== paraflagellar rod component, putative (Tb927.10.9570) in Trypanosoma brucei ==

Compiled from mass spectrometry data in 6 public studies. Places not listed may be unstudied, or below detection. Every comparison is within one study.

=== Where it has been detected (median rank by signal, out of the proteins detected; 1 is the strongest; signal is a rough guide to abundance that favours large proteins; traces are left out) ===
- bloodstream form  rank 67 of 3900 (1 study)
- cultured cells  rank 240 of 3700 (4 studies, 86 to 570)

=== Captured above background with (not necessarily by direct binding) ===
- CARP3-BirA* proximity labelling vs control — streptavidin pull-downs from Trypanosoma brucei bloodstream forms — 2.2x (n=3)
- mtTF1-myc pull-down (tetracycline-induced) vs uninduced control pull-down — anti-Myc pull-downs from digitonin-extracted mitochondria-enriched lysates of procyclic Trypanosoma brucei cells — quantified only in mtTF1-myc induced (n=3)